# NPC1 – SSD domain-containing protein, Gallus gallus

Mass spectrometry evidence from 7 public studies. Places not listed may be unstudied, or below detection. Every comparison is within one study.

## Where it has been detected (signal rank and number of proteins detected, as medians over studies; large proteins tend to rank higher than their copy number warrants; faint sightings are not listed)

- midbrain; #1500 of 5800 (1 study)
- DT40 cells; #1800 of 5100 (2 studies, 1700 to 1800)
- chondrogenic micromass culture; #3300 of 5900 (1 study)
- liver; #3700 of 5300 (1 study)
- brain; #4100 of 6300 (1 study)

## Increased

- day 15 vs day 1 of chondrogenic culture [chondrogenic micromass cultures from chicken embryonic limb bud chondroprogenitor cells]: 2.8x (n=3)
- day 6 vs day 1 of chondrogenic culture [chondrogenic micromass cultures from chicken embryonic limb bud chondroprogenitor cells]: 1.8x (n=3)

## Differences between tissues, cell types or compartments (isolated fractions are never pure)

- migrasomes (collagen) vs cell body [Gallus gallus embryo cells]: 3.6x higher (n=3)
- migrasomes (trypsin) vs cell body [Gallus gallus embryo cells]: 2.8x higher (n=2)